lytN Probable cell wall hydrolase LytN, Staphylococcus aureus

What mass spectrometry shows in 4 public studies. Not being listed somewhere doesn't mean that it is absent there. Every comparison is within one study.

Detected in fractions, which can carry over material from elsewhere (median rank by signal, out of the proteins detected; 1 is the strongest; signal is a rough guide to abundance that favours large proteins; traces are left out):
* cultured cells, culture medium [rank 270 of 1400 (1 study)]

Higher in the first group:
* Staphylococcus aureus NCTC8325 cultures in Mueller-Hinton broth; stationary phase vs exponential phase: 9.8x (n=4)
* ciprofloxacin-resistant Staphylococcus aureus (strain NCTC 8325 background) vs ciprofloxacin-sensitive Staphylococcus aureus (strain NCTC 8325 background); ciprofloxacin-resistant vs ciprofloxacin-sensitive strain, both in TSB medium: quantified only in Cip-R TSB (n=3)
* Staphylococcus aureus JE2 (MRSA) cultures grown on agar; growth in milk vs growth on bovine serum: 1.9x (n=5)

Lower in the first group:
* secreted proteins from Staphylococcus aureus USA300 LAC cultures grown in TSB; 16 h vs 3 h of growth: 2.5x (n=4)
* Staphylococcus aureus JE2 (MRSA) cultures grown on agar; growth on bovine serum vs growth on BHI: 2x (n=5)